# TCDM_06638 (Fe2OG dioxygenase domain-containing protein), Trypanosoma cruzi

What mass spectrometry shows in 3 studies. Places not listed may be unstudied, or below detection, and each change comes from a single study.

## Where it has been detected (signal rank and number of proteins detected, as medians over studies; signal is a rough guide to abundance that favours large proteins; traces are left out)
- cultured cells [no. 680 of 3200 (3 studies, 630 to 800)]
- cultured cells (Trypanosoma cruzi with Rattus norvegicus) [no. 1100 of 3100 (1 study)]

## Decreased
- amastigotes vs epimastigotes, in Trypanosoma cruzi Sylvio X10 amastigotes purified from infected H9-C2 cardiomyocyte cultures vs Trypanosoma cruzi Sylvio X10 epimastigotes from axenic culture: 1.8x (n=4)
- cell-derived trypomastigotes vs epimastigotes, in Trypanosoma cruzi Sylvio X10 cell culture-derived trypomastigotes from infected H9-C2 cardiomyocyte cultures vs Trypanosoma cruzi Sylvio X10 epimastigotes from axenic culture: 1.5x (n=4)